# Os05g0567100_4, Aspartic proteinase oryzasin-1 in Zea mays

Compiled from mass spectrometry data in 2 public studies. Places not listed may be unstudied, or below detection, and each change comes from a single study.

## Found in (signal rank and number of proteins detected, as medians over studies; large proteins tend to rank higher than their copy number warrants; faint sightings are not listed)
- root | no. 650 of 5200 (1 study)
- callus | no. 710 of 1400 (1 study)
- embryo | no. 1000 of 1700 (1 study)

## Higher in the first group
- mature embryo vs immature embryo [mature zygotic embryos of maize Tuxpeño VS-535 vs immature zygotic embryos of maize Tuxpeño VS-535]: 4.1× (n=3)